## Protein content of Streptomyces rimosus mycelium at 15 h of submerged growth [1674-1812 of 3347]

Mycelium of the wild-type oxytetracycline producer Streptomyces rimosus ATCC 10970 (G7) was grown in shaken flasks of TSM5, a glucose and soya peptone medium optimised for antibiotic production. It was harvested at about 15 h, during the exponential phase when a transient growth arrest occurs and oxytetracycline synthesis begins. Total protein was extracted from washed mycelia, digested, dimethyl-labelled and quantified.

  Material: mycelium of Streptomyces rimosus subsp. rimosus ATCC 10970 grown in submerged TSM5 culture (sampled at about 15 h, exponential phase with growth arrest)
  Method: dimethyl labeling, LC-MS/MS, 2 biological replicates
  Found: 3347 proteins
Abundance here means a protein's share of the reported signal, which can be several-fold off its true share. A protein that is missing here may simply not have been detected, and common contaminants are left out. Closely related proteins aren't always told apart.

{"gene or accession": "CP048261.1_prot_QST81539.1_3251", "name": "aminoacyl-tRNA hydrolase", "abundance (ppm)": 22, "seen in": "2/2"}
{"gene or accession": "CP048261.1_prot_QST81764.1_3509", "name": "helix-turn-helix domain-containing protein", "abundance (ppm)": 22, "seen in": "2/2"}
{"gene or accession": "CP048261.1_prot_QST83638.1_5679", "name": "enhanced serine sensitivity protein SseB", "abundance (ppm)": 22, "seen in": "1/2"}
{"gene or accession": "CP048262.1_prot_QST86725.1_237", "name": "Fic family protein", "abundance (ppm)": 22, "seen in": "2/2"}
{"gene or accession": "CP048261.1_prot_QST85356.1_7755", "name": "aldehyde dehydrogenase family protein", "abundance (ppm)": 22, "seen in": "2/2"}
{"gene or accession": "CP048261.1_prot_QST79003.1_270", "name": "SDR family oxidoreductase", "abundance (ppm)": 22, "seen in": "1/2"}
{"gene or accession": "CP048261.1_prot_QST82799.1_4709", "name": "metal-sensitive transcriptional regulator", "abundance (ppm)": 22, "seen in": "2/2"}
{"gene or accession": "moaC", "name": "cyclic pyranopterin monophosphate synthase MoaC", "abundance (ppm)": 22, "seen in": "2/2"}
{"gene or accession": "CP048261.1_prot_QST79927.1_1362", "name": "adenine phosphoribosyltransferase", "abundance (ppm)": 22, "seen in": "2/2"}
{"gene or accession": "CP048261.1_prot_QST85933.1_3059", "name": "UvrD-helicase domain-containing protein", "abundance (ppm)": 22, "seen in": "1/2"}
{"gene or accession": "CP048261.1_prot_QST83363.1_5361", "name": "AIM24 family protein", "abundance (ppm)": 22, "seen in": "1/2"}
{"gene or accession": "CP048261.1_prot_QST82617.1_4504", "name": "penicillin-binding protein", "abundance (ppm)": 22, "seen in": "2/2"}
{"gene or accession": "serB", "name": "phosphoserine phosphatase SerB", "abundance (ppm)": 22, "seen in": "2/2"}
{"gene or accession": "mgtA", "name": "magnesium-translocating P-type ATPase", "abundance (ppm)": 22, "seen in": "2/2"}
{"gene or accession": "CP048261.1_prot_QST86124.1_4798", "name": "2-C-methyl-D-erythritol 2,4-cyclodiphosphate synthase", "abundance (ppm)": 22, "seen in": "2/2"}
{"gene or accession": "CP048261.1_prot_QST86176.1_5233", "name": "DUF4245 domain-containing protein", "abundance (ppm)": 22, "seen in": "2/2"}
{"gene or accession": "CP048261.1_prot_QST82253.1_4079", "name": "UDP-glucose/GDP-mannose dehydrogenase family protein", "abundance (ppm)": 22, "seen in": "2/2"}
{"gene or accession": "CP048261.1_prot_QST79708.1_1102", "name": "hypothetical protein", "abundance (ppm)": 21, "seen in": "2/2"}
{"gene or accession": "CP048261.1_prot_QST82194.1_4014", "name": "sensor histidine kinase", "abundance (ppm)": 21, "seen in": "2/2"}
{"gene or accession": "CP048261.1_prot_QST84647.1_6864", "name": "enoyl-CoA hydratase/isomerase family protein", "abundance (ppm)": 21, "seen in": "2/2"}
{"gene or accession": "CP048261.1_prot_QST81545.1_3258", "name": "trans-aconitate 2-methyltransferase", "abundance (ppm)": 21, "seen in": "2/2"}
{"gene or accession": "CP048261.1_prot_QST84573.1_6775", "name": "VOC family protein", "abundance (ppm)": 21, "seen in": "2/2"}
{"gene or accession": "CP048261.1_prot_QST84648.1_6865", "name": "ABC-F family ATP-binding cassette domain-containing protein", "abundance (ppm)": 21, "seen in": "1/2"}
{"gene or accession": "CP048261.1_prot_QST83523.1_5551", "name": "DUF2550 domain-containing protein", "abundance (ppm)": 21, "seen in": "2/2"}
{"gene or accession": "CP048261.1_prot_QST82129.1_3937", "name": "RloB domain-containing protein", "abundance (ppm)": 21, "seen in": "2/2"}
{"gene or accession": "CP048261.1_prot_QST81617.1_3343", "name": "MarR family transcriptional regulator", "abundance (ppm)": 21, "seen in": "2/2"}
{"gene or accession": "CP048261.1_prot_QST80349.1_1849", "name": "IclR family transcriptional regulator", "abundance (ppm)": 21, "seen in": "2/2"}
{"gene or accession": "CP048261.1_prot_QST79613.1_999", "name": "DUF3037 domain-containing protein", "abundance (ppm)": 21, "seen in": "2/2"}
{"gene or accession": "CP048261.1_prot_QST83978.1_6066", "name": "PaaI family thioesterase", "abundance (ppm)": 21, "seen in": "2/2"}
{"gene or accession": "CP048261.1_prot_QST83938.1_6019", "name": "hypothetical protein", "abundance (ppm)": 21, "seen in": "1/2"}
{"gene or accession": "CP048261.1_prot_QST83704.1_5755", "name": "ATP/GTP-binding protein", "abundance (ppm)": 21, "seen in": "2/2"}
{"gene or accession": "CP048261.1_prot_QST78801.1_23", "name": "MarR family transcriptional regulator", "abundance (ppm)": 21, "seen in": "2/2"}
{"gene or accession": "CP048261.1_prot_QST79521.1_885", "name": "SDR family oxidoreductase", "abundance (ppm)": 21, "seen in": "2/2"}
{"gene or accession": "CP048261.1_prot_QST79914.1_1346", "name": "shikimate dehydrogenase", "abundance (ppm)": 21, "seen in": "2/2"}
{"gene or accession": "CP048261.1_prot_QST81416.1_3108", "name": "response regulator transcription factor", "abundance (ppm)": 21, "seen in": "2/2"}
{"gene or accession": "CP048261.1_prot_QST85759.1_1718", "name": "1-acyl-sn-glycerol-3-phosphate acyltransferase", "abundance (ppm)": 21, "seen in": "2/2"}
{"gene or accession": "CP048261.1_prot_QST82103.1_3905", "name": "maleylpyruvate isomerase family mycothiol-dependent enzyme", "abundance (ppm)": 21, "seen in": "2/2"}
{"gene or accession": "CP048261.1_prot_QST79354.1_690", "name": "alpha/beta hydrolase", "abundance (ppm)": 21, "seen in": "2/2"}
{"gene or accession": "rocD", "name": "ornithine--oxo-acid transaminase", "abundance (ppm)": 21, "seen in": "2/2"}
{"gene or accession": "CP048261.1_prot_QST81058.1_2688", "name": "DUF3097 domain-containing protein", "abundance (ppm)": 21, "seen in": "1/2"}
{"gene or accession": "CP048261.1_prot_QST81397.1_3088", "name": "glycosyltransferase family 2 protein", "abundance (ppm)": 21, "seen in": "1/2"}
{"gene or accession": "CP048261.1_prot_QST81512.1_3220", "name": "class I SAM-dependent methyltransferase", "abundance (ppm)": 21, "seen in": "2/2"}
{"gene or accession": "CP048261.1_prot_QST82700.1_4596", "name": "glutamate decarboxylase", "abundance (ppm)": 20, "seen in": "2/2"}
{"gene or accession": "CP048261.1_prot_QST80332.1_1830", "name": "cobyrinate a,c-diamide synthase", "abundance (ppm)": 20, "seen in": "1/2"}
{"gene or accession": "CP048261.1_prot_QST82753.1_4656", "name": "TetR/AcrR family transcriptional regulator", "abundance (ppm)": 20, "seen in": "2/2"}
{"gene or accession": "CP048261.1_prot_QST83385.1_5386", "name": "mycothiol system anti-sigma-R factor", "abundance (ppm)": 20, "seen in": "2/2"}
{"gene or accession": "CP048261.1_prot_QST85991.1_3594", "name": "serine/threonine protein kinase", "abundance (ppm)": 20, "seen in": "2/2"}
{"gene or accession": "CP048261.1_prot_QST82058.1_3851", "name": "MarR family transcriptional regulator", "abundance (ppm)": 20, "seen in": "2/2"}
{"gene or accession": "CP048261.1_prot_QST83846.1_5915", "name": "hypothetical protein", "abundance (ppm)": 20, "seen in": "2/2"}
{"gene or accession": "CP048261.1_prot_QST81633.1_3363", "name": "sigma-70 family RNA polymerase sigma factor", "abundance (ppm)": 20, "seen in": "2/2"}
{"gene or accession": "CP048261.1_prot_QST84043.1_6152", "name": "2,3-dihydro-2,3-dihydroxybenzoate dehydrogenase", "abundance (ppm)": 20, "seen in": "2/2"}
{"gene or accession": "nuoF", "name": "NADH-quinone oxidoreductase subunit NuoF", "abundance (ppm)": 20, "seen in": "2/2"}
{"gene or accession": "CP048262.1_prot_QST86702.1_210", "name": "hypothetical protein", "abundance (ppm)": 20, "seen in": "2/2"}
{"gene or accession": "CP048261.1_prot_QST85807.1_2118", "name": "metallophosphoesterase", "abundance (ppm)": 20, "seen in": "2/2"}
{"gene or accession": "xylA", "name": "xylose isomerase", "abundance (ppm)": 20, "seen in": "2/2"}
{"gene or accession": "CP048261.1_prot_QST81710.1_3450", "name": "GntR family transcriptional regulator", "abundance (ppm)": 20, "seen in": "1/2"}
{"gene or accession": "gatC", "name": "Asp-tRNA(Asn)/Glu-tRNA(Gln) amidotransferase subunit GatC", "abundance (ppm)": 20, "seen in": "2/2"}
{"gene or accession": "CP048261.1_prot_QST79973.1_1413", "name": "GNAT family N-acetyltransferase", "abundance (ppm)": 20, "seen in": "2/2"}
{"gene or accession": "CP048261.1_prot_QST84715.1_6952", "name": "SpoIIE family protein phosphatase", "abundance (ppm)": 20, "seen in": "1/2"}
{"gene or accession": "CP048261.1_prot_QST80416.1_1928", "name": "maleylpyruvate isomerase family mycothiol-dependent enzyme", "abundance (ppm)": 20, "seen in": "2/2"}
{"gene or accession": "CP048261.1_prot_QST80727.1_2298", "name": "helix-turn-helix transcriptional regulator", "abundance (ppm)": 20, "seen in": "2/2"}
{"gene or accession": "CP048261.1_prot_QST83243.1_5224", "name": "catalase", "abundance (ppm)": 20, "seen in": "2/2"}
{"gene or accession": "CP048261.1_prot_QST81171.1_2821", "name": "hypothetical protein", "abundance (ppm)": 20, "seen in": "2/2"}
{"gene or accession": "mnmA", "name": "tRNA 2-thiouridine(34) synthase MnmA", "abundance (ppm)": 20, "seen in": "1/2"}
{"gene or accession": "CP048261.1_prot_QST80559.1_2094", "name": "thiazole synthase", "abundance (ppm)": 20, "seen in": "2/2"}
{"gene or accession": "nuoI", "name": "NADH-quinone oxidoreductase subunit NuoI", "abundance (ppm)": 20, "seen in": "2/2"}
{"gene or accession": "CP048261.1_prot_QST82754.1_4657", "name": "MFS transporter", "abundance (ppm)": 20, "seen in": "2/2"}
{"gene or accession": "CP048261.1_prot_QST83988.1_6078", "name": "OB-fold nucleic acid binding domain-containing protein", "abundance (ppm)": 20, "seen in": "1/2"}
{"gene or accession": "CP048261.1_prot_QST79374.1_715", "name": "alpha/beta hydrolase", "abundance (ppm)": 20, "seen in": "2/2"}
{"gene or accession": "CP048261.1_prot_QST80600.1_2140", "name": "aminotransferase class V-fold PLP-dependent enzyme", "abundance (ppm)": 20, "seen in": "2/2"}
{"gene or accession": "CP048261.1_prot_QST81939.1_3710", "name": "NADH-quinone oxidoreductase subunit I", "abundance (ppm)": 19, "seen in": "2/2"}
{"gene or accession": "CP048261.1_prot_QST80202.1_1684", "name": "DUF1684 domain-containing protein", "abundance (ppm)": 19, "seen in": "2/2"}
{"gene or accession": "CP048261.1_prot_QST86117.1_4753", "name": "MoaD/ThiS family protein", "abundance (ppm)": 19, "seen in": "2/2"}
{"gene or accession": "CP048261.1_prot_QST81531.1_3243", "name": "cell wall assembly protein Knr4", "abundance (ppm)": 19, "seen in": "2/2"}
{"gene or accession": "CP048261.1_prot_QST85096.1_7432", "name": "NUDIX hydrolase", "abundance (ppm)": 19, "seen in": "2/2"}
{"gene or accession": "CP048261.1_prot_QST78990.1_255", "name": "TetR/AcrR family transcriptional regulator", "abundance (ppm)": 19, "seen in": "2/2"}
{"gene or accession": "CP048261.1_prot_QST82759.1_4664", "name": "A/G-specific adenine glycosylase", "abundance (ppm)": 19, "seen in": "1/2"}
{"gene or accession": "CP048261.1_prot_QST82277.1_4106", "name": "2-oxo acid dehydrogenase subunit E2", "abundance (ppm)": 19, "seen in": "2/2"}
{"gene or accession": "scpA", "name": "methylmalonyl-CoA mutase", "abundance (ppm)": 19, "seen in": "2/2"}
{"gene or accession": "CP048261.1_prot_QST81959.1_3733", "name": "hypothetical protein", "abundance (ppm)": 19, "seen in": "2/2"}
{"gene or accession": "CP048261.1_prot_QST81342.1_3027", "name": "VOC family protein", "abundance (ppm)": 19, "seen in": "2/2"}
{"gene or accession": "CP048261.1_prot_QST81807.1_3561", "name": "hypothetical protein", "abundance (ppm)": 19, "seen in": "2/2"}
{"gene or accession": "CP048261.1_prot_QST83479.1_5500", "name": "TetR/AcrR family transcriptional regulator", "abundance (ppm)": 19, "seen in": "2/2"}
{"gene or accession": "CP048261.1_prot_QST83890.1_5963", "name": "hypothetical protein", "abundance (ppm)": 19, "seen in": "2/2"}
{"gene or accession": "CP048261.1_prot_QST83042.1_4987", "name": "DUF3017 domain-containing protein", "abundance (ppm)": 19, "seen in": "1/2"}
{"gene or accession": "CP048261.1_prot_QST83956.1_6039", "name": "helix-turn-helix domain-containing protein", "abundance (ppm)": 19, "seen in": "2/2"}
{"gene or accession": "CP048261.1_prot_QST81332.1_3016", "name": "amino acid permease", "abundance (ppm)": 19, "seen in": "2/2"}
{"gene or accession": "CP048261.1_prot_QST80386.1_1894", "name": "hypothetical protein", "abundance (ppm)": 19, "seen in": "2/2"}
{"gene or accession": "CP048261.1_prot_QST80909.1_2502", "name": "hypothetical protein", "abundance (ppm)": 19, "seen in": "2/2"}
{"gene or accession": "CP048261.1_prot_QST85279.1_7657", "name": "GDP-mannose 4,6-dehydratase", "abundance (ppm)": 19, "seen in": "2/2"}
{"gene or accession": "lhgO", "name": "L-2-hydroxyglutarate oxidase", "abundance (ppm)": 19, "seen in": "2/2"}
{"gene or accession": "CP048261.1_prot_QST82977.1_4912", "name": "transporter", "abundance (ppm)": 19, "seen in": "2/2"}
{"gene or accession": "CP048261.1_prot_QST81436.1_3132", "name": "DUF3499 domain-containing protein", "abundance (ppm)": 19, "seen in": "2/2"}
{"gene or accession": "CP048261.1_prot_QST80267.1_1759", "name": "lysine N(6)-hydroxylase/L-ornithine N(5)-oxygenase family protein", "abundance (ppm)": 19, "seen in": "2/2"}
{"gene or accession": "CP048261.1_prot_QST81060.1_2690", "name": "coproporphyrinogen III oxidase", "abundance (ppm)": 19, "seen in": "2/2"}
{"gene or accession": "CP048261.1_prot_QST82744.1_4646", "name": "type III pantothenate kinase", "abundance (ppm)": 19, "seen in": "2/2"}
{"gene or accession": "CP048261.1_prot_QST83697.1_5747", "name": "citramalate synthase", "abundance (ppm)": 18, "seen in": "2/2"}
{"gene or accession": "alc", "name": "allantoicase", "abundance (ppm)": 18, "seen in": "2/2"}
{"gene or accession": "recG", "name": "ATP-dependent DNA helicase RecG", "abundance (ppm)": 18, "seen in": "2/2"}
{"gene or accession": "CP048261.1_prot_QST81297.1_2972", "name": "Gfo/Idh/MocA family oxidoreductase", "abundance (ppm)": 18, "seen in": "2/2"}
{"gene or accession": "CP048261.1_prot_975", "name": "RNA polymerase sigma factor", "abundance (ppm)": 18, "seen in": "2/2"}
{"gene or accession": "CP048261.1_prot_QST84241.1_6388", "name": "DNA alkylation response protein", "abundance (ppm)": 18, "seen in": "2/2"}
{"gene or accession": "CP048261.1_prot_QST81200.1_2860", "name": "Gfo/Idh/MocA family oxidoreductase", "abundance (ppm)": 18, "seen in": "2/2"}
{"gene or accession": "CP048261.1_prot_QST84401.1_6570", "name": "lipoate--protein ligase family protein", "abundance (ppm)": 18, "seen in": "2/2"}
{"gene or accession": "CP048261.1_prot_QST84405.1_6574", "name": "NAD(P)/FAD-dependent oxidoreductase", "abundance (ppm)": 18, "seen in": "2/2"}
{"gene or accession": "CP048261.1_prot_QST82231.1_4055", "name": "AI-2E family transporter", "abundance (ppm)": 18, "seen in": "2/2"}
{"gene or accession": "CP048261.1_prot_QST83148.1_5114", "name": "gamma-glutamylcyclotransferase", "abundance (ppm)": 18, "seen in": "2/2"}
{"gene or accession": "CP048261.1_prot_QST79884.1_1313", "name": "guanine-specific ribonuclease N1 and T1", "abundance (ppm)": 18, "seen in": "2/2"}
{"gene or accession": "CP048261.1_prot_1570", "name": "helix-turn-helix transcriptional regulator", "abundance (ppm)": 18, "seen in": "2/2"}
{"gene or accession": "CP048261.1_prot_QST83190.1_5161", "name": "Uma2 family endonuclease", "abundance (ppm)": 18, "seen in": "2/2"}
{"gene or accession": "CP048261.1_prot_QST84013.1_6115", "name": "response regulator transcription factor", "abundance (ppm)": 18, "seen in": "2/2"}
{"gene or accession": "CP048261.1_prot_QST82665.1_4554", "name": "non-ribosomal peptide synthetase", "abundance (ppm)": 18, "seen in": "1/2"}
{"gene or accession": "cysC", "name": "adenylyl-sulfate kinase", "abundance (ppm)": 18, "seen in": "2/2"}
{"gene or accession": "CP048261.1_prot_QST80525.1_2056", "name": "signal peptidase II", "abundance (ppm)": 18, "seen in": "2/2"}
{"gene or accession": "CP048261.1_prot_QST80944.1_2546", "name": "glycosyl hydrolase", "abundance (ppm)": 18, "seen in": "2/2"}
{"gene or accession": "CP048261.1_prot_QST83729.1_5782", "name": "hypothetical protein", "abundance (ppm)": 18, "seen in": "2/2"}
{"gene or accession": "CP048261.1_prot_QST84926.1_7200", "name": "YbdK family carboxylate-amine ligase", "abundance (ppm)": 18, "seen in": "1/2"}
{"gene or accession": "CP048261.1_prot_QST85586.1_175", "name": "PhzF family phenazine biosynthesis protein", "abundance (ppm)": 18, "seen in": "2/2"}
{"gene or accession": "CP048261.1_prot_QST82237.1_4061", "name": "AAA family ATPase", "abundance (ppm)": 18, "seen in": "2/2"}
{"gene or accession": "CP048261.1_prot_QST82053.1_3845", "name": "NAD-dependent epimerase/dehydratase family protein", "abundance (ppm)": 18, "seen in": "2/2"}
{"gene or accession": "CP048261.1_prot_QST79937.1_1374", "name": "glycosyltransferase family 4 protein", "abundance (ppm)": 18, "seen in": "1/2"}
{"gene or accession": "CP048261.1_prot_QST80683.1_2244", "name": "MFS transporter", "abundance (ppm)": 18, "seen in": "1/2"}
{"gene or accession": "mycP", "name": "type VII secretion-associated serine protease mycosin", "abundance (ppm)": 18, "seen in": "2/2"}
{"gene or accession": "CP048261.1_prot_QST86307.1_6323", "name": "sensor histidine kinase", "abundance (ppm)": 18, "seen in": "2/2"}
{"gene or accession": "CP048261.1_prot_QST84402.1_6571", "name": "NAD-dependent deacetylase", "abundance (ppm)": 18, "seen in": "1/2"}
{"gene or accession": "CP048261.1_prot_QST81569.1_3282", "name": "hypothetical protein", "abundance (ppm)": 18, "seen in": "2/2"}
{"gene or accession": "CP048261.1_prot_QST84539.1_6737", "name": "isoaspartyl peptidase/L-asparaginase", "abundance (ppm)": 17, "seen in": "2/2"}
{"gene or accession": "CP048261.1_prot_QST86379.1_6872", "name": "CDP-alcohol phosphatidyltransferase family protein", "abundance (ppm)": 17, "seen in": "2/2"}
{"gene or accession": "CP048261.1_prot_QST81445.1_3143", "name": "peptidoglycan recognition protein", "abundance (ppm)": 17, "seen in": "2/2"}
{"gene or accession": "CP048261.1_prot_QST85749.1_1660", "name": "GntR family transcriptional regulator", "abundance (ppm)": 17, "seen in": "2/2"}
{"gene or accession": "CP048261.1_prot_QST85484.1_7910", "name": "PIG-L family deacetylase", "abundance (ppm)": 17, "seen in": "2/2"}
{"gene or accession": "CP048261.1_prot_QST80384.1_1892", "name": "heme A synthase", "abundance (ppm)": 17, "seen in": "2/2"}
{"gene or accession": "CP048261.1_prot_QST84777.1_7019", "name": "endonuclease", "abundance (ppm)": 17, "seen in": "2/2"}
{"gene or accession": "CP048261.1_prot_QST79001.1_268", "name": "excinuclease ABC subunit UvrA", "abundance (ppm)": 17, "seen in": "2/2"}
{"gene or accession": "galK", "name": "galactokinase", "abundance (ppm)": 17, "seen in": "2/2"}
{"gene or accession": "CP048262.1_prot_QST86701.1_209", "name": "CGNR zinc finger domain-containing protein", "abundance (ppm)": 17, "seen in": "2/2"}
{"gene or accession": "CP048261.1_prot_QST82301.1_4136", "name": "FtsW/RodA/SpoVE family cell cycle protein", "abundance (ppm)": 17, "seen in": "2/2"}
{"gene or accession": "folB", "name": "dihydroneopterin aldolase", "abundance (ppm)": 17, "seen in": "2/2"}
{"gene or accession": "CP048261.1_prot_QST80671.1_2230", "name": "LacI family transcriptional regulator", "abundance (ppm)": 17, "seen in": "2/2"}